== P3H2 Prolyl 3-hydroxylase 2 in Homo sapiens (entries 1 to 153 of 306) ==

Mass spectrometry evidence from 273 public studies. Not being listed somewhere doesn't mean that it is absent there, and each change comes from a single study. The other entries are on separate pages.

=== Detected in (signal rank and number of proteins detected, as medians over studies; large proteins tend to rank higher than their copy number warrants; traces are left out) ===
NCI-H1975 cells | rank 300 of 7900 (1 study)
KYSE-270 cells | rank 520 of 8300 (1 study)
SCaBER cells | rank 430 of 5400 (1 study)
1411H cells | rank 300 of 2100 (1 study)
amniotic fluid cells | rank 410 of 2700 (1 study)
proximal tubular epithelial cells | rank 700 of 6400 (1 study)
MRC-5 cells | rank 780 of 5900 (1 study)
1321N1 cells | rank 1100 of 11000 (1 study)
granulosa cells | rank 650 of 4000 (4 studies, 330 to 800)
MRC-5 cells (Homo sapiens with Simian adenovirus Y25 with Severe acute respiratory syndrome coronavirus 2) | rank 840 of 5900 (1 study)
organotypic epidermis | rank 1100 of 6700 (1 study)
SCC-25 cells | rank 750 of 3300 (1 study)
BLM cells | rank 1200 of 7700 (1 study)
LPS141 cells | rank 1100 of 6600 (1 study)
N/TERT-1 keratinocytes | rank 1200 of 6900 (1 study)
HK-2 cells (Homo sapiens with Severe acute respiratory syndrome coronavirus 2) | rank 990 of 4300 (1 study)
bone marrow stromal stem cells | rank 920 of 3700 (1 study)
kidney tubular epithelial cells | rank 1500 of 9200 (1 study)
Caki-1 cells | rank 820 of 2800 (2 studies, 640 to 1000)
RD cells (Homo sapiens with Enterovirus A71) | rank 800 of 2600 (1 study)
OECM-1 cells | rank 1300 of 6700 (1 study)
renal proximal tubular epithelial cells | rank 1400 of 7500 (1 study)
renal proximal tubular epithelial cells (Homo sapiens with BK polyomavirus) | rank 1400 of 7500 (1 study)
BT-549 cells | rank 1300 of 5900 (4 studies, 680 to 3400)
induced hepatocytes | rank 1300 of 5900 (1 study)
cancer-associated fibroblasts | rank 1400 of 6700 (2 studies, 820 to 2100)
H226 cells | rank 1000 of 3100 (1 study)
SCC61 cells | rank 1100 of 3300 (1 study)
fibroblasts (Homo sapiens with Murine respirovirus) | rank 1700 of 7300 (1 study)
Hs 578T cells | rank 1500 of 5600 (2 studies, 1400 to 1600)
HFFF2 cells (Homo sapiens with Human betaherpesvirus 5) | rank 1700 of 6800 (1 study)
LM3 cells | rank 1500 of 5300 (1 study)
HaCaT cells (Homo sapiens with Human alphaherpesvirus 1) | rank 1600 of 5800 (1 study)
SQ20B cells | rank 1200 of 3200 (1 study)
GAMG cells | rank 1800 of 7000 (2 studies, 1200 to 2500)
HUVEC-CS cells | rank 1700 of 5900 (1 study)
NCH82 cells | rank 1100 of 2600 (1 study)
cartilage chondrocytes | rank 1200 of 3100 (1 study)
HFFF2 cells | rank 1800 of 6700 (1 study)
RPTEC/TERT1 cells | rank 1400 of 4000 (1 study)
MO3.13 cells | rank 1000 of 2000 (3 studies, 840 to 1600)
A-498 cells | rank 1700 of 5300 (2 studies, 1100 to 2200)
LM2 cells | rank 2000 of 7400 (1 study)
C-28/I2 cells | rank 1400 of 3800 (1 study)
HaCaT cells | rank 2300 of 8400 (3 studies, 1500 to 3200)
A431 cells | rank 2200 of 8000 (2 studies, 1600 to 2800)
ovarian clear cell carcinoma cells | rank 2000 of 6100 (1 study)
NCI-H292 cells | rank 1900 of 6000 (1 study)
cholangiocytes | rank 2200 of 7500 (1 study)
choroid plexus organoids | rank 2000 of 6300 (1 study)
iPSC-derived cardiomyocytes | rank 2100 of 6500 (3 studies, 690 to 2700)
HMC3 cells | rank 2300 of 8100 (2 studies, 2100 to 2600)
NCI-H1568 cells | rank 2200 of 7200 (1 study)
blood outgrowth endothelial cells | rank 2400 of 8300 (1 study)
SW1710 cells | rank 1300 of 2500 (1 study)
SF188 cells | rank 1400 of 2800 (1 study)
embryoid bodies | rank 2300 of 7200 (1 study)
TIG-3 cells | rank 2300 of 6700 (1 study)
iPSC-derived astrocytes (Homo sapiens with JC polyomavirus) | rank 2500 of 7600 (1 study)
Huh7 cells | rank 2400 of 7400 (7 studies, 2000 to 4500)
SUM159PT cells | rank 2200 of 6000 (4 studies, 1100 to 3100)
KGN cells | rank 1800 of 4100 (3 studies, 1400 to 2500)
ARPE-19 cells | rank 2600 of 8300 (1 study)
osteosarcoma cells | rank 2500 of 7100 (1 study)
WI-38 cells | rank 1500 of 2500 (1 study)
Panc-1 cells | rank 2300 of 6200 (6 studies, 1200 to 2700)
BT-20 cells | rank 2600 of 8100 (1 study)
NCI-H1650 cells | rank 1700 of 3300 (1 study)
podocytes | rank 1500 of 2700 (2 studies, 1400 to 1600)
iPSC-derived astrocytes | rank 2400 of 6800 (3 studies, 1800 to 4100)
786-O cells | rank 1400 of 2200 (1 study)
SNU-423 cells | rank 2400 of 6600 (1 study)
SKOV3-IP1 cells | rank 2400 of 6300 (1 study)
kidney organoids | rank 2000 of 4200 (1 study)
PNT1A cells | rank 2300 of 5300 (1 study)
HFFF-TERT fibroblasts (Homo sapiens with Vaccinia virus) | rank 2700 of 6900 (2 studies, 2400 to 3000)
hESC-derived organoids | rank 2700 of 7200 (1 study)
RCC4 cells | rank 2600 of 6300 (1 study)
RD cells | rank 2900 of 7700 (2 studies, 2300 to 3500)
pancreatic stellate cells | rank 2200 of 4200 (1 study)
retinal pigment epithelium | rank 2800 of 7100 (1 study)
MCF10A cells | rank 2600 of 6300 (5 studies, 1900 to 4200)
liver endothelial cells | rank 3100 of 8400 (1 study)
DAOY cells | rank 2600 of 5900 (2 studies, 2300 to 2900)
myotubes | rank 2400 of 4800 (1 study)
HFFF-TERT fibroblasts | rank 2900 of 6900 (2 studies, 2800 to 3100)
Caki-2 cells | rank 2000 of 3300 (1 study)
dermal fibroblasts | rank 2900 of 6200 (2 studies, 2800 to 3000)
SK-MEL-28 cells | rank 3800 of 11000 (1 study)
SNU-387 cells | rank 2900 of 6300 (2 studies, 2900 to 3000)
BeWo b30 cells | rank 2200 of 3400 (1 study)
bone marrow mesenchymal stem cells | rank 2800 of 5500 (2 studies, 1400 to 4200)
glioblastoma cells | rank 3200 of 7200 (3 studies, 790 to 5000)
articular chondrocytes | rank 3200 of 7200 (1 study)
iPSC-derived cardiac cells | rank 3100 of 6800 (1 study)
mesenchymal stem cells | rank 2200 of 3300 (1 study)
trophoblast stem cells | rank 2500 of 4400 (1 study)
U2OS cells | rank 3400 of 7800 (4 studies, 2700 to 4300)
keratinocytes | rank 2500 of 4200 (3 studies, 2100 to 2700)
myoblasts (Homo sapiens with Zika virus) | rank 2200 of 3300 (1 study)
myoblasts | rank 2300 of 3400 (1 study)
22Rv1 cells | rank 2800 of 5100 (1 study)
PEO1 cells | rank 3100 of 6300 (1 study)
NCI-H2030 cells | rank 3000 of 5600 (2 studies, 2900 to 3100)
Jurkat cells | rank 3700 of 8400 (3 studies, 1600 to 4300)
fibroblasts | rank 3400 of 7300 (3 studies, 1600 to 4600)
SK-OV-3 cells | rank 2800 of 4800 (3 studies, 2300 to 3000)
IMR-90 cells | rank 3500 of 7500 (1 study)
fibroblasts (Homo sapiens with Human betaherpesvirus 5) | rank 3400 of 6900 (1 study)
lung adenocarcinoma cells | rank 3500 of 7100 (2 studies, 2700 to 4200)
skin organoid epidermis | rank 3500 of 7100 (1 study)
cerebral organoids | rank 3200 of 6100 (1 study)
HFFF-TERT fibroblasts (Homo sapiens with Human betaherpesvirus 5) | rank 3500 of 7000 (2 studies, 3400 to 3500)
MDA-MB-231-LM2 cells | rank 3100 of 5600 (1 study)
anterior lens capsule | rank 3100 of 5500 (1 study)
head and neck squamous cell carcinoma tumor | rank 4000 of 9200 (1 study)
U251 cells | rank 2800 of 4500 (2 studies, 2000 to 3700)
A549 cells (Homo sapiens with Human adenovirus C serotype 5) | rank 3100 of 5600 (1 study)
SD-1 cells | rank 3200 of 5700 (1 study)
mesangial cells | rank 3600 of 6800 (1 study)
OKF6/TERT1 cells | rank 2800 of 4100 (1 study)
soleus muscle | rank 3300 of 5800 (1 study)
MDA-MB-231 cells | rank 3400 of 6100 (12 studies, middle half 3000 to 4400)
foreskin fibroblasts | rank 3700 of 7200 (1 study)
HUVEC | rank 4100 of 8900 (2 studies, 3900 to 4300)
cardiac organoids | rank 3500 of 6600 (1 study)
kidney | rank 3500 of 6400 (1 study)
MIA PaCa-2 cells | rank 3400 of 6100 (3 studies, 3100 to 4700)
A549 cells | rank 3900 of 7700 (12 studies, middle half 3100 to 4400)
2-cell embryo | rank 3400 of 6100 (1 study)
HLE-B3 cells | rank 3000 of 4600 (1 study)
BJ-5ta cells | rank 3600 of 6400 (1 study)
lung tumor | rank 3700 of 6800 (2 studies, 2800 to 4500)
kidney cortex | rank 3500 of 6200 (1 study)
neural stem cells | rank 4100 of 8400 (2 studies, 3500 to 4700)
Hep3B2.1-7 cells | rank 3600 of 6600 (1 study)
iPSC-derived midbrain progenitor cells | rank 3700 of 6700 (1 study)
urothelial cells | rank 3900 of 7500 (1 study)
hTERT RPE-1 cells | rank 4000 of 7800 (2 studies, 3400 to 4600)
urothelial cells (Homo sapiens with BK polyomavirus) | rank 3900 of 7500 (1 study)
A549-hACE2 cells | rank 3700 of 6700 (1 study)
cardiac endothelial cells | rank 4200 of 8400 (1 study)
iPSC-derived cardioids | rank 3100 of 4600 (1 study)
THP-1 macrophages | rank 3900 of 7100 (1 study)
iPSC-derived myoblasts | rank 3500 of 5700 (1 study)
bladder cancer cell lines | rank 3200 of 4900 (1 study)
HFFF-TERT fibroblasts (Homo sapiens with human cytomegalovirus) | rank 3500 of 5800 (1 study)
KURAMOCHI cells | rank 3300 of 5100 (1 study)
OVSAHO cells | rank 3300 of 5000 (1 study)
astrocytes (Homo sapiens with Human immunodeficiency virus 1 with Severe acute respiratory syndrome coronavirus 2) | rank 3500 of 5600 (1 study)
EA.hy926 cells | rank 4200 of 7900 (2 studies, 4100 to 4300)
induced pluripotent stem cells | rank 4300 of 7800 (9 studies, middle half 4000 to 4600)
A549 cells (Homo sapiens with Simian adenovirus Y25 with Severe acute respiratory syndrome coronavirus 2) | rank 3900 of 6400 (1 study)